Canis lupus LRPPRC Leucine rich pentatricopeptide repeat containing [F6X6K8]

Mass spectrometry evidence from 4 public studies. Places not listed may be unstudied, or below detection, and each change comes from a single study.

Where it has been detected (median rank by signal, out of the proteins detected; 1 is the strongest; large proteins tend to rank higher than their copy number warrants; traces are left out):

endothelial colony-forming cells [no. 440 of 7200 (1 study)]
SI-6 cells (Canis lupus familiaris with Influenza A virus) [no. 200 of 1300 (1 study)]
MDCK cells (Canis lupus familiaris with Influenza A virus) [no. 220 of 1300 (1 study)]
mammary tumor [no. 1200 of 2000 (1 study)]

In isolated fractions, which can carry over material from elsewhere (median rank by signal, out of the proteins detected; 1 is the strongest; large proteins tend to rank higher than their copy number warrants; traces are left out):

distal colon, mucus [no. 500 of 3600 (1 study)]
cecum, mucus [no. 460 of 2700 (1 study)]
proximal colon, mucus [no. 560 of 3200 (1 study)]
duodenum, mucus [no. 610 of 3300 (1 study)]
jejunum, mucus [no. 620 of 3500 (1 study)]
ileum, mucus [no. 730 of 3100 (1 study)]